== Enolase-phosphatase E1 (F58H1.3), Caenorhabditis elegans ==

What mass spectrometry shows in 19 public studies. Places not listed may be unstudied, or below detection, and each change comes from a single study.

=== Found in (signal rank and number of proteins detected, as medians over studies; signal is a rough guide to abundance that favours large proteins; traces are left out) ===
• dauer larva: no. 1100 of 3100 (1 study)
• larva: no. 1800 of 3300 (1 study)
• whole organism: no. 2200 of 4500 (5 studies, 1900 to 2600)
• L4 larva: no. 3000 of 6000 (1 study)
• whole body: no. 2800 of 5200 (6 studies, 1400 to 3600)
• whole animal: no. 2700 of 4700 (4 studies, 960 to 3200)
• young adult: no. 3000 of 5200 (2 studies, 2800 to 3200)

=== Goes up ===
• adult day 5 vs adult day 1, in single whole adult Caenorhabditis elegans worms: 2× (n=11)

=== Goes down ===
• adult day 10 vs adult day 5, in single whole adult Caenorhabditis elegans worms: 1.7× (n=10)
• L3 larvae (exiting dauer) vs dauer larvae, in whole daf-2(e1370) mutant Caenorhabditis elegans larvae: 3.3× (n=3)
• day 5 vs day 1 of adulthood, wild type, in whole adult C. elegans worms: 1.6× (n=4)